Staphylococcus aureus Urease subunit beta (ureB)

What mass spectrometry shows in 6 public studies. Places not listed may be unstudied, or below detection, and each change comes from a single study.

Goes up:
  ciprofloxacin-sensitive Staphylococcus aureus (strain NCTC 8325 background) | A549 cell infection environment vs TSB medium | quantified only in Sen A549 (n=3)
  ciprofloxacin-resistant Staphylococcus aureus (strain NCTC 8325 background) vs ciprofloxacin-sensitive Staphylococcus aureus (strain NCTC 8325 background) | ciprofloxacin-resistant vs ciprofloxacin-sensitive strain, both in TSB medium | quantified only in Cip-R TSB (n=3)
  cells of Staphylococcus aureus USA300 LAC grown in TSB | 6 h vs 3 h of growth | 2.6× (n=4)
  Staphylococcus aureus USA300 JE2 cultures in BHI broth | cefazolin (16 µg/mL) vs untreated | 14× (n=3)

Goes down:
  S. aureus Newman cultured in TSB | crizotinib (0.5x MIC, 1 h) vs untreated | 3× (n=3)
  ciprofloxacin-resistant Staphylococcus aureus (strain NCTC 8325 background) | A549 cell infection environment vs TSB medium | 4.5× (n=3)
  Staphylococcus aureus USA300 JE2 strains grown in Mueller-Hinton broth | monensin-resistant mutant 2 vs susceptible parent strain | 3.2× (n=2)
  Staphylococcus aureus USA300 JE2 strains grown in Mueller-Hinton broth | monensin-resistant mutant 3 vs susceptible parent strain | 3.4× (n=2)
  Staphylococcus aureus USA300 JE2 strains grown in Mueller-Hinton broth | monensin-resistant mutant 4 vs susceptible parent strain | 3.6× (n=2)
  Staphylococcus aureus USA300 LAC wild-type cells grown in TSB | 500 µM 2,2-dipyridyl (6 h) vs untreated | quantified only in untreated (n=3)